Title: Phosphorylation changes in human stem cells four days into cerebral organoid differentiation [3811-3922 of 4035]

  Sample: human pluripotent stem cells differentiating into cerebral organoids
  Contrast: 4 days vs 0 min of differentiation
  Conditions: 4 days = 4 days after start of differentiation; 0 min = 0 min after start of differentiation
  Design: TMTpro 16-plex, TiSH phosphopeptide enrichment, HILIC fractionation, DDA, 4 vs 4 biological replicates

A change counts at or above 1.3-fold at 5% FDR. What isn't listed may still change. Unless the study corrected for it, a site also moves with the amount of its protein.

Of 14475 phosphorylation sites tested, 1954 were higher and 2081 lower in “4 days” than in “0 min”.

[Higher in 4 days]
{"gene": "FTO", "site": "T4", "accession": "Q9C0B1", "protein": "Alpha-ketoglutarate-dependent dioxygenase FTO", "fold change": "1.3-fold", "replicates agreeing": "4/4", "q": 0.04}
{"gene": "AKAP12", "site": "T1116", "accession": "Q02952", "protein": "A-kinase anchor protein 12", "fold change": "1.3-fold", "replicates agreeing": "4/4", "q": 0.02}
{"gene": "BCLAF1", "site": "S496", "accession": "Q9NYF8", "protein": "Bcl-2-associated transcription factor 1", "fold change": "1.3-fold", "replicates agreeing": "4/4", "q": 0.007}
{"gene": "ADARB1", "site": "S26", "accession": "P78563", "protein": "Double-stranded RNA-specific editase 1", "fold change": "1.3-fold", "replicates agreeing": "4/4", "q": 0.02}
{"gene": "PDS5B", "site": "S1334", "accession": "Q9NTI5", "protein": "Sister chromatid cohesion protein PDS5 homolog B", "fold change": "1.3-fold", "replicates agreeing": "3/3", "q": 0.05}
{"gene": "HNRNPL", "site": "S101", "accession": "P14866", "protein": "Heterogeneous nuclear ribonucleoprotein L", "fold change": "1.3-fold", "replicates agreeing": "4/4", "q": 0.02}
{"gene": "HDAC6", "site": "S22", "accession": "Q9UBN7", "protein": "Protein deacetylase HDAC6", "fold change": "1.3-fold", "replicates agreeing": "4/4", "q": 0.01}
{"gene": "BCLAF1", "site": "S196", "accession": "Q9NYF8", "protein": "Bcl-2-associated transcription factor 1", "fold change": "1.3-fold", "replicates agreeing": "4/4", "q": 0.02}
{"gene": "SIN3A", "site": "S832", "accession": "Q96ST3", "protein": "Paired amphipathic helix protein Sin3a", "fold change": "1.3-fold", "replicates agreeing": "4/4", "q": 0.02}
{"gene": "CAP2", "site": "S257", "accession": "P40123", "protein": "Adenylyl cyclase-associated protein 2", "fold change": "1.3-fold", "replicates agreeing": "4/4", "q": 0.02}
{"gene": "RPS8", "site": "T130", "accession": "P62241", "protein": "Small ribosomal subunit protein eS8", "fold change": "1.3-fold", "replicates agreeing": "4/4", "q": 0.01}
{"gene": "SMARCAD1", "site": "S152", "accession": "Q9H4L7", "protein": "SWI/SNF-related matrix-associated actin-dependent regulator of chromatin subfamily A containing DEAD/H box 1", "fold change": "1.3-fold", "replicates agreeing": "4/4", "q": 0.007}
{"gene": "GLCCI1", "site": "S223", "accession": "Q86VQ1", "protein": "Glucocorticoid-induced transcript 1 protein", "fold change": "1.3-fold", "replicates agreeing": "4/4", "q": 0.02}
{"gene": "WDR11", "site": "T219", "accession": "Q9BZH6", "protein": "WD repeat-containing protein 11", "fold change": "1.3-fold", "replicates agreeing": "4/4", "q": 0.03}
{"gene": "ESS2", "site": "T386", "accession": "Q96DF8", "protein": "Splicing factor ESS-2 homolog", "fold change": "1.3-fold", "replicates agreeing": "4/4", "q": 0.02}
{"gene": "SYMPK", "site": "S1243", "accession": "Q92797", "protein": "Symplekin", "fold change": "1.3-fold", "replicates agreeing": "4/4", "q": 0.01}
{"gene": "NSD2", "site": "T544", "accession": "O96028", "protein": "Histone-lysine N-methyltransferase NSD2", "fold change": "1.3-fold", "replicates agreeing": "4/4", "q": 0.009}
{"gene": "SMARCC1", "site": "S825", "accession": "Q92922", "protein": "SWI/SNF complex subunit SMARCC1", "fold change": "1.3-fold", "replicates agreeing": "4/4", "q": 0.03}
{"gene": "GPALPP1", "site": "S105", "accession": "Q8IXQ4", "protein": "GPALPP motifs-containing protein 1", "fold change": "1.3-fold", "replicates agreeing": "4/4", "q": 0.01}
{"gene": "SRSF12", "site": "S199", "accession": "Q8WXF0", "protein": "Serine/arginine-rich splicing factor 12", "fold change": "1.3-fold", "replicates agreeing": "4/4", "q": 0.02}
{"gene": "MAP1A", "site": "S1818", "accession": "P78559", "protein": "Microtubule-associated protein 1A", "fold change": "1.3-fold", "replicates agreeing": "4/4", "q": 0.04}
{"gene": "PRP4K", "site": "S23", "accession": "Q13523", "protein": "Serine/threonine-protein kinase PRP4 homolog", "fold change": "1.3-fold", "replicates agreeing": "4/4", "q": 0.02}
{"gene": "CHD1", "site": "S1185", "accession": "O14646", "protein": "Chromodomain-helicase-DNA-binding protein 1", "fold change": "1.3-fold", "replicates agreeing": "4/4", "q": 0.03}
{"gene": "ELAVL1", "site": "S202", "accession": "Q15717", "protein": "ELAV-like protein 1", "fold change": "1.3-fold", "replicates agreeing": "4/4", "q": 0.03}
{"gene": "HDGF", "site": "S165", "accession": "P51858", "protein": "Hepatoma-derived growth factor", "fold change": "1.3-fold", "replicates agreeing": "4/4", "q": 0.01}
{"gene": "PNN", "site": "S658", "accession": "Q9H307", "protein": "Pinin", "fold change": "1.3-fold", "replicates agreeing": "4/4", "q": 0.04}
{"gene": "SENP2", "site": "S333", "accession": "Q9HC62", "protein": "Sentrin-specific protease 2", "fold change": "1.3-fold", "replicates agreeing": "3/3", "q": 0.04}
{"gene": "MPDZ", "site": "S1283", "accession": "O75970", "protein": "Multiple PDZ domain protein", "fold change": "1.3-fold", "replicates agreeing": "4/4", "q": 0.01}
{"gene": "HNRNPH3", "site": "S298", "accession": "P31942", "protein": "Heterogeneous nuclear ribonucleoprotein H3", "fold change": "1.3-fold", "replicates agreeing": "4/4", "q": 0.02}
{"gene": "TP53BP1", "site": "S566", "accession": "Q12888", "protein": "TP53-binding protein 1", "fold change": "1.3-fold", "replicates agreeing": "4/4", "q": 0.04}
{"gene": "PRPF38B", "site": "S290", "accession": "Q5VTL8", "protein": "Pre-mRNA-splicing factor 38B", "fold change": "1.3-fold", "replicates agreeing": "4/4", "q": 0.03}
{"gene": "PTPN13", "site": "S908", "accession": "Q12923", "protein": "Tyrosine-protein phosphatase non-receptor type 13", "fold change": "1.3-fold", "replicates agreeing": "4/4", "q": 0.04}
{"gene": "WNK3", "site": "S1471", "accession": "A0A087WYK2", "protein": "Serine/threonine-protein kinase WNK3", "fold change": "1.3-fold", "replicates agreeing": "4/4", "q": 0.02}
{"gene": "KSR1", "site": "S569", "accession": "Q8IVT5", "protein": "Kinase suppressor of Ras 1", "fold change": "1.3-fold", "replicates agreeing": "4/4", "q": 0.02}
{"gene": "MAP1B", "site": "S2209", "accession": "P46821", "protein": "Microtubule-associated protein 1B", "fold change": "1.3-fold", "replicates agreeing": "4/4", "q": 0.04}
{"gene": "ZNF462", "site": "S1166", "accession": "Q96JM2", "protein": "Zinc finger protein 462", "fold change": "1.3-fold", "replicates agreeing": "4/4", "q": 0.01}
{"gene": "LSM14A", "site": "S182", "accession": "Q8ND56", "protein": "Protein LSM14 homolog A", "fold change": "1.3-fold", "replicates agreeing": "4/4", "q": 0.009}
{"gene": "BCLAF1", "site": "S658", "accession": "Q9NYF8", "protein": "Bcl-2-associated transcription factor 1", "fold change": "1.3-fold", "replicates agreeing": "4/4", "q": 0.02}
{"gene": "YTHDC1", "site": "S515", "accession": "Q96MU7", "protein": "YTH domain-containing protein 1", "fold change": "1.3-fold", "replicates agreeing": "4/4", "q": 0.04}
{"gene": "ZNF446", "site": "S137", "accession": "Q9NWS9", "protein": "Zinc finger protein 446", "fold change": "1.3-fold", "replicates agreeing": "4/4", "q": 0.03}
{"gene": "RREB1", "site": "S1122", "accession": "Q92766", "protein": "Ras-responsive element-binding protein 1", "fold change": "1.3-fold", "replicates agreeing": "4/4", "q": 0.01}
{"gene": "PABIR1", "site": "S62", "accession": "Q96E09", "protein": "PPP2R1A-PPP2R2A-interacting phosphatase regulator 1", "fold change": "1.3-fold", "replicates agreeing": "4/4", "q": 0.03}
{"gene": "L3MBTL2", "site": "S689", "accession": "Q969R5", "protein": "Lethal(3)malignant brain tumor-like protein 2", "fold change": "1.3-fold", "replicates agreeing": "4/4", "q": 0.03}
{"gene": "FOXK2", "site": "S239", "accession": "Q01167", "protein": "Forkhead box protein K2", "fold change": "1.3-fold", "replicates agreeing": "3/3", "q": 0.05}
{"gene": "IGF2BP3", "site": "T528", "accession": "O00425", "protein": "Insulin-like growth factor 2 mRNA-binding protein 3", "fold change": "1.3-fold", "replicates agreeing": "4/4", "q": 0.04}
{"gene": "ASMTL", "site": "S21", "accession": "O95671", "protein": "Probable bifunctional dTTP/UTP pyrophosphatase/methyltransferase protein", "fold change": "1.3-fold", "replicates agreeing": "4/4", "q": 0.02}
{"gene": "KTN1", "site": "T153", "accession": "Q86UP2", "protein": "Kinectin", "fold change": "1.3-fold", "replicates agreeing": "4/4", "q": 0.01}
{"gene": "ZNF608", "site": "S495", "accession": "Q9ULD9", "protein": "Zinc finger protein 608", "fold change": "1.3-fold", "replicates agreeing": "3/3", "q": 0.03}
{"gene": "PPM1G", "site": "T528", "accession": "O15355", "protein": "Protein phosphatase 1G", "fold change": "1.3-fold", "replicates agreeing": "4/4", "q": 0.02}

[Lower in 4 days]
{"gene name": "LSM14B", "site": "S165", "accession": "Q9BX40", "name": "Protein LSM14 homolog B", "fold change": "1.4-fold", "replicates agreeing": "4/4", "q": 0.03}
{"gene name": "ZMYND8", "site": "S444", "accession": "Q9ULU4", "name": "MYND-type zinc finger-containing chromatin reader ZMYND8", "fold change": "1.4-fold", "replicates agreeing": "3/3", "q": 0.04}
{"gene name": "CDCA5", "site": "S75", "accession": "Q96FF9", "name": "Sororin", "fold change": "1.4-fold", "replicates agreeing": "4/4", "q": 0.01}
{"gene name": "SRRM2", "site": "S1893", "accession": "Q9UQ35", "name": "Serine/arginine repetitive matrix protein 2", "fold change": "1.4-fold", "replicates agreeing": "4/4", "q": 0.01}
{"gene name": "MCM3", "site": "S711", "accession": "P25205", "name": "DNA replication licensing factor MCM3", "fold change": "1.4-fold", "replicates agreeing": "3/3", "q": 0.03}
{"gene name": "CHAF1A", "site": "T865", "accession": "Q13111", "name": "Chromatin assembly factor 1 subunit A", "fold change": "1.4-fold", "replicates agreeing": "3/3", "q": 0.05}
{"gene name": "ANK2", "site": "S1822", "accession": "Q01484", "name": "Ankyrin-2", "fold change": "1.4-fold", "replicates agreeing": "4/4", "q": 0.02}
{"gene name": "SFPQ", "site": "T226", "accession": "P23246", "name": "Splicing factor, proline- and glutamine-rich", "fold change": "1.4-fold", "replicates agreeing": "3/3", "q": 0.04}
{"gene name": "DTL", "site": "S679", "accession": "Q9NZJ0", "name": "Denticleless protein homolog", "fold change": "1.4-fold", "replicates agreeing": "4/4", "q": 0.04}
{"gene name": "MRFAP1L2", "site": "S18", "accession": "B2RBV5", "name": "MORF4 family associated protein 1 like 2", "fold change": "1.4-fold", "replicates agreeing": "4/4", "q": 0.02}
{"gene name": "XRCC1", "site": "S259", "accession": "P18887", "name": "DNA repair protein XRCC1", "fold change": "1.4-fold", "replicates agreeing": "3/3", "q": 0.03}
{"gene name": "DOCK6", "site": "S32", "accession": "Q96HP0", "name": "Dedicator of cytokinesis protein 6", "fold change": "1.4-fold", "replicates agreeing": "4/4", "q": 0.04}
{"gene name": "SUV39H1", "site": "S391", "accession": "O43463", "name": "Histone-lysine N-methyltransferase SUV39H1", "fold change": "1.3-fold", "replicates agreeing": "4/4", "q": 0.01}
{"gene name": "GTSE1", "site": "S262", "accession": "Q9NYZ3", "name": "G2 and S phase-expressed protein 1", "fold change": "1.3-fold", "replicates agreeing": "4/4", "q": 0.02}
{"gene name": "RRBP1", "site": "S1277", "accession": "Q9P2E9", "name": "Ribosome-binding protein 1", "fold change": "1.3-fold", "replicates agreeing": "4/4", "q": 0.02}
{"gene name": "GPS1", "site": "T479", "accession": "Q13098", "name": "COP9 signalosome complex subunit 1", "fold change": "1.3-fold", "replicates agreeing": "4/4", "q": 0.01}
{"gene name": "TP53BP1", "site": "S1618", "accession": "Q12888", "name": "TP53-binding protein 1", "fold change": "1.3-fold", "replicates agreeing": "4/4", "q": 0.02}
{"gene name": "MKI67", "site": "S2344", "accession": "P46013", "name": "Proliferation marker protein Ki-67", "fold change": "1.3-fold", "replicates agreeing": "4/4", "q": 0.02}
{"gene name": "APTX", "site": "S132", "accession": "Q7Z2E3", "name": "Aprataxin", "fold change": "1.3-fold", "replicates agreeing": "4/4", "q": 0.02}
{"gene name": "CAMKV", "site": "T427", "accession": "Q8NCB2", "name": "CaM kinase-like vesicle-associated protein", "fold change": "1.3-fold", "replicates agreeing": "4/4", "q": 0.02}
{"gene name": "OFD1", "site": "S686", "accession": "O75665", "name": "Centriole and centriolar satellite protein OFD1", "fold change": "1.3-fold", "replicates agreeing": "4/4", "q": 0.02}
{"gene name": "RACGAP1", "site": "S628", "accession": "Q9H0H5", "name": "Rac GTPase-activating protein 1", "fold change": "1.3-fold", "replicates agreeing": "4/4", "q": 0.04}
{"gene name": "FLVCR1", "site": "T538", "accession": "Q9Y5Y0", "name": "Choline/ethanolamine transporter FLVCR1", "fold change": "1.3-fold", "replicates agreeing": "3/3", "q": 0.03}
{"gene name": "ADD2", "site": "S530", "accession": "P35612", "name": "Beta-adducin", "fold change": "1.3-fold", "replicates agreeing": "4/4", "q": 0.01}
{"gene name": "ZNF835", "site": "S97", "accession": "Q9Y2P0", "name": "Zinc finger protein 835", "fold change": "1.3-fold", "replicates agreeing": "4/4", "q": 0.04}
{"gene name": "BRSK2", "site": "S393", "accession": "Q8IWQ3", "name": "Serine/threonine-protein kinase BRSK2", "fold change": "1.3-fold", "replicates agreeing": "4/4", "q": 0.01}
{"gene name": "DNMT3B", "site": "T43", "accession": "Q9UBC3", "name": "DNA (cytosine-5)-methyltransferase 3B", "fold change": "1.3-fold", "replicates agreeing": "4/4", "q": 0.02}
{"gene name": "KANK2", "site": "S375", "accession": "Q63ZY3", "name": "KN motif and ankyrin repeat domain-containing protein 2", "fold change": "1.3-fold", "replicates agreeing": "4/4", "q": 0.02}
{"gene name": "RANBP2", "site": "S788", "accession": "P49792", "name": "E3 SUMO-protein ligase RanBP2", "fold change": "1.3-fold", "replicates agreeing": "4/4", "q": 0.01}
{"gene name": "QSER1", "site": "S987", "accession": "Q2KHR3", "name": "Glutamine and serine-rich protein 1", "fold change": "1.3-fold", "replicates agreeing": "4/4", "q": 0.05}
{"gene name": "MIER1", "site": "S377", "accession": "Q8N108", "name": "Mesoderm induction early response protein 1", "fold change": "1.3-fold", "replicates agreeing": "4/4", "q": 0.02}
{"gene name": "PCBP1", "site": "T255", "accession": "Q15365", "name": "Poly(rC)-binding protein 1", "fold change": "1.3-fold", "replicates agreeing": "3/3", "q": 0.04}
{"gene name": "CIT", "site": "T1306", "accession": "O14578", "name": "Citron Rho-interacting kinase", "fold change": "1.3-fold", "replicates agreeing": "4/4", "q": 0.04}
{"gene name": "ORC1", "site": "S199", "accession": "Q13415", "name": "Origin recognition complex subunit 1", "fold change": "1.3-fold", "replicates agreeing": "3/3", "q": 0.04}
{"gene name": "UTP20", "site": "S2601", "accession": "O75691", "name": "Small subunit processome component 20 homolog", "fold change": "1.3-fold", "replicates agreeing": "4/4", "q": 0.03}
{"gene name": "SHISA2", "site": "S278", "accession": "Q6UWI4", "name": "Protein shisa-2 homolog", "fold change": "1.3-fold", "replicates agreeing": "3/3", "q": 0.05}
{"gene name": "SRRM2", "site": "S424", "accession": "Q9UQ35", "name": "Serine/arginine repetitive matrix protein 2", "fold change": "1.3-fold", "replicates agreeing": "4/4", "q": 0.05}
{"gene name": "SAFB2", "site": "S194", "accession": "Q14151", "name": "Scaffold attachment factor B2", "fold change": "1.3-fold", "replicates agreeing": "4/4", "q": 0.02}
{"gene name": "LZTS1", "site": "S209", "accession": "Q9Y250", "name": "Leucine zipper putative tumor suppressor 1", "fold change": "1.3-fold", "replicates agreeing": "4/4", "q": 0.05}
{"gene name": "HMGA1", "site": "S36", "accession": "P17096", "name": "High mobility group protein HMG-I/HMG-Y", "fold change": "1.3-fold", "replicates agreeing": "4/4", "q": 0.02}
{"gene name": "TJP1", "site": "S912", "accession": "Q07157", "name": "Tight junction protein ZO-1", "fold change": "1.3-fold", "replicates agreeing": "4/4", "q": 0.04}
{"gene name": "WASHC2A", "site": "S728", "accession": "Q641Q2", "name": "WASH complex subunit 2A", "fold change": "1.3-fold", "replicates agreeing": "4/4", "q": 0.03}
{"gene name": "C2orf49", "site": "T198", "accession": "Q9BVC5", "name": "Ashwin", "fold change": "1.3-fold", "replicates agreeing": "3/3", "q": 0.04}
{"gene name": "PTPN14", "site": "S620", "accession": "Q15678", "name": "Tyrosine-protein phosphatase non-receptor type 14", "fold change": "1.3-fold", "replicates agreeing": "4/4", "q": 0.03}
{"gene name": "TOP2A", "site": "S1377", "accession": "P11388", "name": "DNA topoisomerase 2-alpha", "fold change": "1.3-fold", "replicates agreeing": "4/4", "q": 0.01}
{"gene name": "ARHGEF26", "site": "S80", "accession": "Q96DR7", "name": "Rho guanine nucleotide exchange factor 26", "fold change": "1.3-fold", "replicates agreeing": "4/4", "q": 0.02}
{"gene name": "SRRM2", "site": "S2046", "accession": "Q9UQ35", "name": "Serine/arginine repetitive matrix protein 2", "fold change": "1.3-fold", "replicates agreeing": "4/4", "q": 0.03}
{"gene name": "IGF2R", "site": "S2484", "accession": "P11717", "name": "Cation-independent mannose-6-phosphate receptor", "fold change": "1.3-fold", "replicates agreeing": "4/4", "q": 0.02}
{"gene name": "BARD1", "site": "S330", "accession": "Q99728", "name": "BRCA1-associated RING domain protein 1", "fold change": "1.3-fold", "replicates agreeing": "3/3", "q": 0.04}
{"gene name": "NCOR2", "site": "S2203", "accession": "Q9Y618", "name": "Nuclear receptor corepressor 2", "fold change": "1.3-fold", "replicates agreeing": "4/4", "q": 0.03}
{"gene name": "CCNF", "site": "S577", "accession": "P41002", "name": "Cyclin-F", "fold change": "1.3-fold", "replicates agreeing": "4/4", "q": 0.05}
{"gene name": "NAV1", "site": "S490", "accession": "Q8NEY1", "name": "Neuron navigator 1", "fold change": "1.3-fold", "replicates agreeing": "4/4", "q": 0.02}
{"gene name": "SGO1", "site": "S468", "accession": "Q5FBB7", "name": "Shugoshin 1", "fold change": "1.3-fold", "replicates agreeing": "4/4", "q": 0.03}
{"gene name": "SLC19A1", "site": "S5", "accession": "P41440", "name": "Reduced folate transporter", "fold change": "1.3-fold", "replicates agreeing": "4/4", "q": 0.02}
{"gene name": "MKI67", "site": "S2466", "accession": "P46013", "name": "Proliferation marker protein Ki-67", "fold change": "1.3-fold", "replicates agreeing": "4/4", "q": 0.02}
{"gene name": "AUTS2", "site": "T1200", "accession": "Q8WXX7", "name": "Autism susceptibility gene 2 protein", "fold change": "1.3-fold", "replicates agreeing": "4/4", "q": 0.02}
{"gene name": "YAP1", "site": "S340", "accession": "P46937", "name": "Transcriptional coactivator YAP1", "fold change": "1.3-fold", "replicates agreeing": "3/3", "q": 0.04}
{"gene name": "SH2B1", "site": "S219", "accession": "Q9NRF2", "name": "SH2B adapter protein 1", "fold change": "1.3-fold", "replicates agreeing": "4/4", "q": 0.03}
{"gene name": "KAT6A", "site": "T1144", "accession": "Q92794", "name": "Histone acetyltransferase KAT6A", "fold change": "1.3-fold", "replicates agreeing": "4/4", "q": 0.04}
{"gene name": "RIOK2", "site": "S337", "accession": "Q9BVS4", "name": "Serine/threonine-protein kinase RIO2", "fold change": "1.3-fold", "replicates agreeing": "4/4", "q": 0.007}
{"gene name": "TCOF1", "site": "S233", "accession": "Q13428", "name": "Treacle protein", "fold change": "1.3-fold", "replicates agreeing": "4/4", "q": 0.04}
{"gene name": "SRRM2", "site": "S1987", "accession": "Q9UQ35", "name": "Serine/arginine repetitive matrix protein 2", "fold change": "1.3-fold", "replicates agreeing": "4/4", "q": 0.02}
{"gene name": "SLC45A4", "site": "S348", "accession": "Q5BKX6", "name": "Solute carrier family 45 member 4", "fold change": "1.3-fold", "replicates agreeing": "4/4", "q": 0.01}